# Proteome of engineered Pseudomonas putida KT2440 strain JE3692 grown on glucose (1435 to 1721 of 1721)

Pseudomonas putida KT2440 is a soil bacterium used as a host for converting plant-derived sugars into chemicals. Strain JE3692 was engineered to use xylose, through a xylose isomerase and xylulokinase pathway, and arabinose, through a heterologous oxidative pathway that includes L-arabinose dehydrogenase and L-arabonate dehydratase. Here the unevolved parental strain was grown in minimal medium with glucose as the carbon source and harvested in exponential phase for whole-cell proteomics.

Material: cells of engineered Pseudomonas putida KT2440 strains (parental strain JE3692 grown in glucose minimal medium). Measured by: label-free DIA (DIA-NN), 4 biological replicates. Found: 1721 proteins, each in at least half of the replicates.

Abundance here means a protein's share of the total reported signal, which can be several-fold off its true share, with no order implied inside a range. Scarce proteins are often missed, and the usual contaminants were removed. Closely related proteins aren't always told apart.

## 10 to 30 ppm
gene,description
aapP,"General amino acid ABC transporter, ATP-binding protein"
acsA2,Acetyl-coenzyme A synthetase 2
ahpF,Alkyl hydroperoxide reductase subunit F
argE,Acetylornithine deacetylase
aroK,Shikimate kinase
aruF,Arginine N-succinyltransferase
bioH,Biotin biosynthesis protein BioH
ccmE,Cytochrome c-type biogenesis protein CcmE
cobI,Precorrin-2 C20-methyltransferase
csdA,Probable cysteine desulfurase
cti,Esterified fatty acid cis/trans isomerase
cysM,Cysteine synthase
cysQ,"3'(2'),5'-bisphosphate nucleotidase"
dnaG,DNA primase
dsbE,Thiol:disulfide interchange protein DsbE
fdxA,Ferredoxin 1
flgI,Flagellar P-ring protein
flhA,Flagellar biosynthetic protein FlhA
fpvA,Outer membrane ferripyoverdine receptor
ftsE,"Cell division ABC transporter, ATP-binding protein FtsE"
gcvH1,Glycine cleavage system H protein 1
gmk,Guanylate kinase
hsdS,"Type I restriction-modification system, S subunit"
hslR,Heat shock protein 15
ispF,"2-C-methyl-D-erythritol 2,4-cyclodiphosphate synthase"
kdtA,3-deoxy-D-manno-octulosonic-acid transferase
kguD,2-ketogluconate 6-phosphate reductase
lctP,L-lactate transporter
ldhA,D-lactate dehydrogenase
lolD,Lipoprotein-releasing system ATP-binding protein LolD
mcpG,Methyl-accepting chemotaxis protein McpG
metN1,Methionine import ATP-binding protein MetN 1
metR-1,Transcriptional activator MetR
mgtE,Magnesium transporter MgtE
mltB,Membrane-bound lytic murein transglycosylase B
mqo3,Probable malate:quinone oxidoreductase 3
murU,N-acetylmuramate alpha-1-phosphate uridylyltransferase
mutM,Formamidopyrimidine-DNA glycosylase
ndh,NADH dehydrogenase
nhaP2,K(+)/H(+) antiporter NhaP2
nnrD,ADP-dependent (S)-NAD(P)H-hydrate dehydratase
nrdR,Transcriptional repressor NrdR
oprG,Outer membrane protein OprG
orn,Oligoribonuclease
pcaB,"3-carboxy-cis,cis-muconate cycloisomerase"
pcaH,"Protocatechuate 3,4-dioxygenase, beta subunit"
pcm,Protein-L-isoaspartate O-methyltransferase
pfrA,Transcriptional regulator PfrA
potI,"Putrescine ABC transporter, permease protein"
PP_0046,"Porin, putative"
PP_0058,"1-acyl-sn-glycerol-3-phosphate acyltransferase, putative"
PP_0063,"Lipid A biosynthesis lauroyl acyltransferase, putative"
PP_0119,"Transcriptional regulator, Fur family"
PP_0142,"ABC transporter, permease protein, putative"
PP_0154,Acetyl-CoA hydrolase/transferase family protein
PP_0181,TIGR02647 family protein
PP_0196,"ABC transporter, ATP-binding protein, putative"
PP_0281,"Amino acid ABC transporter, permease protein"
PP_0318,DUF904 domain-containing protein
PP_0335,Glutathione S-transferase family protein
PP_0346,"Heptose kinase WapQ, putative"
PP_0347,Serine/threonine protein kinase
PP_0430,Uncharacterized protein
PP_0550,NAD(P)-binding domain-containing protein
PP_0576,"Lipoprotein, putative"
PP_0599,PqiB family protein
PP_0637,"ISPpu15, transposase Orf2"
PP_0694,Chromosome partitioning protein
PP_0696,Energy transducer TonB
PP_0725,TPR domain protein
PP_0740,"Transcriptional regulator, MerR family"
PP_0743,Conserved protein with NAD(P)-binding Rossmann-fold domain
PP_0772,Metallo-beta-lactamase family protein
PP_0807,Sigma-54 dependent transcriptional regulator
PP_0908,DUF1513 domain-containing protein
PP_0919,ATPase
PP_0939,Carbon-nitrogen hydrolase family protein
PP_1062,MutT/nudix family protein
PP_1066,Sigma-54 dependent response regulator
PP_1120,Uncharacterized protein
PP_1135,Uncharacterized protein
PP_1142,DUF2288 domain-containing protein
PP_1201,Bacterial virulence domain-containing protein
PP_1212,Conserved domain protein
PP_1274,"Oxidoreductase, short-chain dehydrogenase/reductase family"
PP_1359,Membrane protein FxsA
PP_1397,Uncharacterized protein
PP_1454,"Anhydrase, family 3 protein"
PP_1459,CBS domain protein
PP_1476,YaeQ family protein
PP_1497,"Transcriptional regulator, TetR family"
PP_1507,tRNA threonylcarbamoyladenosine biosynthesis protein TsaB
PP_1517,RND efflux transporter
PP_1523,Uncharacterized protein
PP_1526,"Beta-(1-3)-glucosyl transferase, putative"
PP_1549,"Transcriptional regulator, Cro/CI family"
PP_1628,CinA domain protein
PP_1721,"Hydrolase, haloacid dehalogenase-like family"
PP_1821,Glutathione S-transferase family protein
PP_1942,"Transcriptional regulator, LysR family"
PP_1964,"Deoxynucleotide monophosphate kinase, putative"
PP_1968,"Transcriptional regulator, TetR family"
PP_1970,"Lipoprotein, putative"
PP_1983,Sensory box protein
PP_2016,DUF2797 domain-containing protein
PP_2053,DUF3144 domain-containing protein
PP_2140,PasA protein
PP_2230,"Multicomponent potassium-proton antiporter, subunit A/B, putative"
PP_2258,Sensory box protein
PP_2318,"Lipase, GDSL family"
PP_2325,2-dehydropantoate 2-reductase
PP_2345,PepSY domain-containing protein
PP_2387,SGNH/GDSL hydrolase family protein
PP_2492,"Butanol dehydrogenase, NADH-dependent, putative"
PP_2545,"Trans-aconitate methyltransferase, putative"
PP_2568,Ring-cleaving dioxygenase
PP_2583,"Acetyltransferase, GNAT family"
PP_2730,"Lipoprotein, putative"
PP_2806,"Transcriptional regulator, TetR family"
PP_2853,Transporter
PP_2874,Uncharacterized protein
PP_3105,Uncharacterized protein
PP_3134,Conserved domain protein
PP_3135,"Glycosyl transferase, putative"
PP_3139,"Glycosyl transferase, group 1 family protein"
PP_3234,"Heat shock protein, HSP20 family"
PP_3288,Universal stress protein family
PP_3289,"Acetyltransferase, GNAT family"
PP_3364,Response regulator
PP_3504,DUF1652 domain-containing protein
PP_3546,Sensory box histidine kinase/response regulator
PP_3705,Uncharacterized protein
PP_3757,Response regulator
PP_3806,"Hydrolase, isochorismatase family"
PP_3822,Cytochrome c family protein
PP_3825,DUF1883 domain-containing protein
PP_3931,"Transporter, sodium/sulfate symporter family"
PP_3997,"Glycosyl transferase, putative"
PP_4013,MutT/nudix family protein
PP_4030,Enoyl-CoA hydratase/isomerase family protein
PP_4059,"Trehalose synthase, putative"
PP_4065,"3-methylcrotonyl-CoA carboxylase, beta subunit, putative"
PP_4071,Type VI secretion system membrane subunit TssM
PP_4285,5-hydroxyisourate hydrolase
PP_4308,"Transcriptional regulator, AsnC family"
PP_4443,"ISPpu14, transposase Orf3"
PP_4535,DUF3732 domain-containing protein
PP_4563,S1 motif domain-containing protein
PP_4582,Uncharacterized protein
PP_4632,"Oxidoreductase, short-chain dehydrogenase/reductase family"
PP_4652,"Membrane protein, putative"
PP_4804,"Lipoprotein, rare lipoprotein A family"
PP_4871,Cytokinin riboside 5'-monophosphate phosphoribohydrolase
PP_4887,DUF2867 domain-containing protein
PP_4888,"Methyl-accepting chemotaxis transducer, putative"
PP_4897,N-acetylmuramoyl-L-alanine amidase
PP_4906,HDOD domain-containing protein
PP_4942,GNAT family N-acetyltransferase
PP_4943,"Glycosyl transferase, putative"
PP_5006,"Transcriptional regulator, TetR family"
PP_5012,Ubiquinone biosynthesis accessory factor UbiJ
PP_5023,"Amino acid ABC transporter, permease protein"
PP_5113,Predicted Zn-dependent peptidases
PP_5152,SdiA-regulated domain-containing protein
PP_5157,Conserved domain protein
PP_5173,RND efflux transporter
PP_5175,HlyD family secretion protein
PP_5202,Cell division protein ZapA
PP_5229,DUF484 family protein
PP_5267,Cytochrome c5
pstB2,Phosphate import ATP-binding protein PstB 2
purN,Phosphoribosylglycinamide formyltransferase
pykF,Pyruvate kinase
quiC1,3-dehydroshikimate dehydratase
recR,Recombination protein RecR
rlmH,Ribosomal RNA large subunit methyltransferase H
rnc,Ribonuclease 3
rnd,Ribonuclease D
rnt,Ribonuclease T
sbcB,Exodeoxyribonuclease I
smc,Chromosome partition protein Smc
tauB,Taurine import ATP-binding protein TauB
thiI,tRNA sulfurtransferase
tonB,"Ferric siderophore transport system, periplasmic binding protein TonB"
uvrC,UvrABC system protein C
waaP,Lipopolysaccharide core heptose(I) kinase
wbpY,Glycosyl transferase WbpY
xenA,Xenobiotic reductase A

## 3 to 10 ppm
gene,name
benB,"Benzoate dioxygenase, beta subunit"
cioA,"Ubiquinol oxidase subunit I, cyanide insensitive"
copR,Transcriptional activator CopR
dsrE,DsrE protein
fadB2x,3-hydroxyacyl-CoA dehydrogenase FadB2x
gatC,Aspartyl/glutamyl-tRNA(Asn/Gln) amidotransferase subunit C
gmhB,"D-glycero-beta-D-manno-heptose-1,7-bisphosphate 7-phosphatase"
ihfB,Integration host factor subunit beta
kdpE,Transcriptional regulatory protein KdpE
lgt,Phosphatidylglycerol--prolipoprotein diacylglyceryl transferase
lolE,"Lipoprotein releasing system, permease protein"
metE,5-methyltetrahydropteroyltriglutamate-homocysteine methyltransferase
mrcB,Penicillin-binding protein 1B
nadA,Quinolinate synthase A
nicR,HTH-type transcriptional repressor NicR
nikE,Nickel import ATP-binding protein NikE
nuoK,NADH-quinone oxidoreductase subunit K
PP_0030,Histidine kinase
PP_0180,Cytochrome c family protein
PP_0259,"Hydrolase, haloacid dehalogenase-like family"
PP_0484,Major facilitator family transporter
PP_0563,Response regulator
PP_0578,"Methyltransferase, putative"
PP_0887,Histidine kinase
PP_0891,Lipid/polyisoprenoid-binding YceI-like domain-containing protein
PP_0997,Sigma-54 dependent transcriptional regulator/sensory box protein
PP_1125,"Helicase, putative"
PP_1400,Dicarboxylate MFS transporter
PP_1453,MutT/nudix family protein
PP_1877,GAF domain protein
PP_1899,ExbD/TolR family protein
PP_2052,"Hydrolase, haloacid dehalogenase-like family"
PP_2119,"ABC efflux transporter, permease/ATP-binding protein, putative"
PP_2161,Chromosome partitioning protein ParA
PP_2164,PilZ domain-containing protein
PP_2277,Uncharacterized protein
PP_2379,Sco1/SenC family protein
PP_2491,ThiJ/PfpI family protein
PP_2656,Phosphate-binding protein PstS
PP_2738,"Transcriptional regulator, putative"
PP_2884,"Transcriptional regulator, putative"
PP_2942,Response regulator
PP_2950,Nuclear transport factor 2 family protein
PP_3227,"Transcriptional regulator, LysR family"
PP_3232,"Acetyltransferase, GNAT family"
PP_3569,"Quinate dehydrogenase (Pyrroloquinoline-quinone), putative"
PP_3599,5-dehydro-4-deoxyglucarate dehydratase
PP_3612,"TonB-dependent receptor, putative"
PP_3622,"Isoquinoline 1-oxidoreductase, beta subunit, putative"
PP_3637,"Sulfonate ABC transporter, ATP-binding protein, putative"
PP_3669,"Transcriptional regulator, LysR family"
PP_3676,Uncharacterized protein
PP_3789,"Efflux transporter, putative"
PP_3897,HIRAN domain-containing protein
PP_3989,DNA-cytosine methyltransferase
PP_4220,"Non-ribosomal peptide synthetase domain protein, putative"
PP_4221,Non-ribosomal peptide synthetase
PP_4223,Diaminobutyrate-2-oxoglutarate transaminase
PP_4243,Pyoverdine synthetase
PP_4306,S-adenosylmethionine-dependent methyltransferase domain-containing protein
PP_4319,Lipoprotein
PP_4421,"Aminotransferase, class III"
PP_4460,"Transcriptional regulator, LysR family"
PP_4495,Aromatic amino acid transporter
PP_4533,Mechanosensing system component YbdG
PP_4574,VWA domain-containing protein
PP_4737,"D-lactate dehydrogenase, putative"
PP_4780,"Acyl-CoA dehydrogenase, putative"
PP_4932,D-arabinose 1-dehydrogenase
PP_4949,TldD/PmbA family protein
PP_4988,"Type IV pili sensor histidine kinase/response regulator, PilL/ChpA fusion protein"
PP_5008,Polyhydroxyalkanoate granule-associated protein GA1
PP_5057,"Peptidase, M23/M37 family"
PP_5099,DUF4426 domain-containing protein
PP_5207,"ABC transporter, ATP-binding protein/permease protein, putative"
PP_5305,Epimerase/dehydratase-related protein
PP_5332,Putative glucose-6-phosphate 1-epimerase
sbcD,Exonuclease SbcD
uhpA,DNA-binding response regulator UhpA
wbpV,UDP-sugar epimerase
wrbA,NAD(P)H dehydrogenase (quinone)
xseB,Exodeoxyribonuclease 7 small subunit
ydiU,Protein nucleotidyltransferase YdiU
zwf-3,Glucose-6-phosphate 1-dehydrogenase

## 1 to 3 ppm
symbol,name
aat,Leucyl/phenylalanyl-tRNA--protein transferase
fliK,Flagellar hook-length control protein FliK
holA,"DNA polymerase III, delta subunit"
pbpG,D-alanyl-D-alanine-endopeptidase
PP_0285,Probable Fe(2+)-trafficking protein
PP_0426,"Membrane protein, putative"
PP_1395,"Transcriptional regulator, AraC family"
PP_1418,"Tricarboxylate transport protein TctC, putative"
PP_2317,"ABC transporter, ATP-binding protein, putative"
PP_2426,D-isomer specific 2-hydroxyacid dehydrogenase family protein
PP_3141,"Glycosyl transferase, WecB/TagA/CpsF family"
PP_3507,"CobN protein, putative"
recC,RecBCD enzyme subunit RecC

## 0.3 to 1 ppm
gene_name,description
PP_1941,HTH tetR-type domain-containing protein
PP_5205,EVE domain-containing protein